Title: Danio rerio nup153, Nuclear pore complex protein Nup153

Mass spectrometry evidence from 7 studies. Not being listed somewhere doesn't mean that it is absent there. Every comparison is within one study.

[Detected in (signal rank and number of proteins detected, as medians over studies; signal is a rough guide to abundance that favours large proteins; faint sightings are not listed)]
* liver; no. 900 of 5200 (1 study)
* larval trunk; no. 1400 of 5700 (1 study)
* embryo; no. 1000 of 2700 (2 studies, 1000 to 1100)
* sperm; no. 1600 of 4700 (1 study)
* PAC2 cells; no. 1900 of 6400 (1 study)
* atrium; no. 2600 of 5300 (1 study)
* ventricle; no. 2800 of 5000 (1 study)